**Lipids detected in negative-ion mode in fasting blood plasma from women before a dietary intervention**

Fasting plasma was drawn from adult women at baseline, before they started one of several controlled diets: an isocaloric diet rich in saturated fat, an isocaloric diet rich in monounsaturated fat, or two weeks of eating about 2000 kcal a day above energy needs. Lipids were extracted and measured by reversed-phase liquid chromatography with negative-ion electrospray mass spectrometry. In this mode, phosphatidylcholines are seen as acetate adducts, and free fatty acids, phosphatidylethanolamines and plasmalogens ionize well.

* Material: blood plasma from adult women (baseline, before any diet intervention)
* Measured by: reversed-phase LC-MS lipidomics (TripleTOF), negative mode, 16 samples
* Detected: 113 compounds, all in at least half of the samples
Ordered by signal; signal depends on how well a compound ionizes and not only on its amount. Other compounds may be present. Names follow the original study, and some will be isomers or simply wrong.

rank	metabolite	detected_in
1	PC 34:2	16/16
2	PC 36:2	16/16
3	Arachidonic acid	16/16
4	PE P-38:4	16/16
5	PC 36:3	16/16
6	PC 34:1	16/16
7	PC 36:4	16/16
8	PC 38:6	16/16
9	PE P-38:5	16/16
10	PC 38:4	16/16
11	FA 20:2	16/16
12	FA 20:1	16/16
13	FA 22:0	16/16
14	PE P-36:4	16/16
15	PC 38:3	16/16
16	PE 38:4	16/16
17	PC 36:1	16/16
18	PE P-38:6	16/16
19	PC 38:5	16/16
20	PE 36:2	16/16
21	PE P-36:3	16/16
22	PE 36:4	16/16
23	PC 34:3	16/16
24	PE P-36:2	16/16
25	PE 38:5	16/16
26	PE 34:2	16/16
27	PC 36:5	16/16
28	PE 38:6	16/16
29	FA 24:0	16/16
30	PI 38:4	16/16
31	PE 36:3	16/16
32	PE P-34:2	16/16
33	LPE 18:2	16/16
34	PE P-38:3	16/16
35	PE P-40:6	16/16
36	FA 24:1	16/16
37	PE P-40:5	16/16
38	PC 32:2	16/16
39	PE 40:6	16/16
40	PC 40:6	16/16
41	LPE 20:4	16/16
42	PC 32:0	16/16
43	PC 32:1	16/16
44	PC 35:2	16/16
45	FA 22:1	16/16
46	PE P-40:4	16/16
47	LPE 18:0	16/16
48	LPE 18:1	16/16
49	PC 38:2	16/16
50	PE 38:3	16/16
51	PI 36:2	16/16
52	LPE 22:6	16/16
53	PE 34:1	16/16
54	PE P-34:1	16/16
55	PE 40:5	16/16
56	PC 38:7	16/16
57	PC 40:4	16/16
58	LPE 16:0	16/16
59	PI 38:3	16/16
60	PE 36:1	16/16
61	PE P-36:1	16/16
62	PC 34:4	16/16
63	PI 37:4	16/16
64	CL 74:7	16/16
65	FA 24:2	16/16
66	PC 35:1	16/16
67	PC 35:4	16/16
68	CL 74:1	16/16
69	PC 37:4	16/16
70	PE P-36:5	16/16
71	FA 22:3	16/16
72	PC 40:8	16/16
73	PC 30:0	16/16
74	PE 40:7	16/16
75	PE P-38:2	16/16
76	FA 22:2	16/16
77	PC 40:7	16/16
78	PC 33:1	16/16
79	PE 34:3	16/16
80	PI 38:5	16/16
81	PI 36:4	16/16
82	PI 34:2	16/16
83	PC 36:6	16/16
84	LPE 22:5	16/16
85	CL 70:5	16/16
86	PG 36:0	16/16
87	PC 37:3	16/16
88	PE 36:5	16/16
89	PC 37:2	16/16
90	LPE 20:3	16/16
91	PE P-42:5	16/16
92	PE 36:0	16/16
93	PC 30:1	16/16
94	PI 34:1	16/16
95	PE P-38:1	16/16
96	PC 37:5	15/16
97	PE 37:4	16/16
98	PE P-34:0	16/16
99	PE 35:2	16/16
100	PE P-34:3	16/16
101	PC 39:6	16/16
102	PC 42:4	16/16
103	PC 39:4	16/16
104	PC 28:0	16/16
105	PG 36:2	16/16
106	PC 42:5	16/16
107	PC 33:0	16/16
108	LPE 22:4	16/16
109	FA 24:3	15/16
110	PE 40:8	16/16
111	LPE 20:5	16/16
112	PE 32:1	14/16
113	PI 38:6	16/16

Phosphatidylcholines with linoleate-type compositions (PC 34:2, PC 36:2) give the largest signals. Ethanolamine plasmalogens such as PE P-38:4 and PE P-38:5 rank high, together with free arachidonic acid. Peak areas depend on how well each class ionizes, so the order across lipid classes is not a ranking of molar amounts.